Ig-like domain-containing protein (ENSRNOG00000064086) in Rattus norvegicus

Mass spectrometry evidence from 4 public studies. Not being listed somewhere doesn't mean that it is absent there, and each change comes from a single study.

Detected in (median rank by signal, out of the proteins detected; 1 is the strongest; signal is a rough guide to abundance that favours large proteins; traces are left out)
- blood plasma	rank 67 of 230 (1 study)
- lung	rank 2100 of 7600 (2 studies, 1800 to 2500)
- skeletal muscle	rank 2200 of 3400 (1 study)
- spinal cord	rank 4600 of 7100 (1 study)

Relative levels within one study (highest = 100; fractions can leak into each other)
- lung 100, skeletal muscle 67, kidney 30, testis 21

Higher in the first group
- 3 h after oleic acid vs before treatment — lung tissue of rats — 13x (n=3)
- 6 h after oleic acid vs before treatment — lung tissue of rats — 13x (n=3)
- cryoapplication spinal cord injury site vs intact (15 h) — spinal cord of adult Sprague-Dawley rats — 3.9x (n=2)

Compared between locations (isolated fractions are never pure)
- lung vs kidney — Rattus norvegicus — 3.1x higher (n=4)
- leg muscle vs kidney — Rattus norvegicus — 2.5x higher (n=4)